**lysA – Diaminopimelate decarboxylase in Escherichia coli [P00861]**

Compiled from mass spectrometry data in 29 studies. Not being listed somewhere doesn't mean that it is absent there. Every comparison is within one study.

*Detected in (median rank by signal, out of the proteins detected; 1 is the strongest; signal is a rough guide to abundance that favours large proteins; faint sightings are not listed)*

• cultured cells: rank 840 of 1800 (24 studies, middle half 700 to 1200)

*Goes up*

• fur ryhB double deletion vs wild type, aerobic growth, in uropathogenic Escherichia coli CFT073 cells grown in MOPS glucose minimal medium: 2.1-fold (n=3)
• aerobic vs anaerobic growth, wild type, in uropathogenic Escherichia coli CFT073 cells grown in MOPS glucose minimal medium: 2.7-fold (n=3)
• hfq deletion vs wild type, in Escherichia coli K-12 MG1655 cells grown in Gutnick minimal medium and nitrogen-starved for 24 h: 2.9-fold (n=3)
• recA deletion vs wild type, both treated with ciprofloxacin, in Escherichia coli clinical isolate FI14 cultures in LB medium: 2.1-fold (n=6)
• tusA deletion vs wild type, in Escherichia coli BW25113 cells grown anaerobically in LB with nitrate: 1.5-fold (n=3)

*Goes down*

• early stationary phase vs exponential phase, in Escherichia coli K-12 DH5α cells grown in M9LB medium: 1.5-fold (n=3)
• sdsR deletion vs wild type, in Escherichia coli K-12 MG1655 cells grown in Gutnick minimal medium and nitrogen-starved for 24 h: 2.3-fold (n=3)
• nitroxoline-resistant mutant M10 vs wild type, in Escherichia coli ATCC 25922 grown to early stationary phase in Mueller-Hinton broth: 3.4-fold (n=4)
• glucose plus casamino acids vs glucose only, wild type, in Escherichia coli BW25113 cells grown in M9 minimal medium: quantified only in WT glucose (n=3)
• glucose plus casamino acids vs glucose only, argR deletion, in Escherichia coli BW25113 cells grown in M9 minimal medium: quantified only in argR glucose (n=3)
• glucose plus casamino acids vs glucose only, strain LY177, in Escherichia coli cells grown in M9 minimal medium: 5.2-fold (n=3)

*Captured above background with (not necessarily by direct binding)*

• PL4 probe enrichment vs DMSO, in probe-labelled proteins enriched from live Escherichia coli K12 ΔpdxJ cells: 29-fold (n=3)
• PL5 probe enrichment vs DMSO, in probe-labelled proteins enriched from live Escherichia coli K12 ΔpdxJ cells: 3.2-fold (n=3)
• PL7 probe enrichment vs DMSO, in probe-labelled proteins enriched from live Escherichia coli K12 ΔpdxJ cells: 4.3-fold (n=3)
• PL8 probe enrichment vs DMSO, in probe-labelled proteins enriched from live Escherichia coli K12 ΔpdxJ cells: 2.7-fold (n=3)
• PL10 probe enrichment vs DMSO, in probe-labelled proteins enriched from live Escherichia coli K12 ΔpdxJ cells: 2.2-fold (n=3)

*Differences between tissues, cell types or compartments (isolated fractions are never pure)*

• outer membrane vesicles vs parent whole bacteria, in Escherichia coli cultured cells: 39-fold lower (n=3)